CCN2, CCN family member 2 in Equus caballus

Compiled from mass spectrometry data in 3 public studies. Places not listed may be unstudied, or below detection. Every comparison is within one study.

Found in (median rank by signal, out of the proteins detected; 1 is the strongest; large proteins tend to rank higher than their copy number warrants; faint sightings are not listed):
• articular cartilage [rank 240 of 3000 (1 study)]
• superficial digital flexor tendon [rank 940 of 4600 (1 study)]
• myofibroblasts [rank 840 of 3200 (1 study)]
• common digital extensor tendon [rank 1000 of 3800 (1 study)]
• deep digital flexor tendon [rank 1000 of 3900 (1 study)]